## Danio rerio V-type proton ATPase subunit H (atp6v1h) [B0R0V8]

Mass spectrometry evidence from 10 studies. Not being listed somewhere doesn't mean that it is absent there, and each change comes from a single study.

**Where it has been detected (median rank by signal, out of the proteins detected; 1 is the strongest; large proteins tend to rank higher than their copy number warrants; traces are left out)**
* eye: rank 350 of 2700 (1 study)
* tectum and habenula: rank 200 of 720 (1 study)
* PAC2 cells: rank 710 of 6400 (1 study)
* telencephalon: rank 260 of 700 (1 study)
* atrium: rank 1600 of 5300 (1 study)
* ventricle: rank 2100 of 5000 (1 study)
* embryo: rank 1700 of 2700 (2 studies, 830 to 2600)
* sperm: rank 2500 of 4700 (1 study)
* larval trunk: rank 2700 of 5700 (1 study)
* liver: rank 3500 of 5200 (1 study)

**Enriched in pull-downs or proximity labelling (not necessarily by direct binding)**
* AHA-labeled (4 mM, 48 h) vs unlabeled control, in BONCAT (DBCO-agarose click) pull-downs from whole zebrafish larvae: 4x (n=3)